## GAPVD1 (GTPase activating protein and VPS9 domains 1), Felis catus

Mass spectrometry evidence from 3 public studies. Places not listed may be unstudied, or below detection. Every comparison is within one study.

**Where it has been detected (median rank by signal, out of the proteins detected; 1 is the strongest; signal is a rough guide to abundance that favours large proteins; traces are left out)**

* skeletal muscle	#1100 of 2100 (1 study)
* oocytes	#1900 of 3200 (1 study)
* renal cortex	#1700 of 2600 (1 study)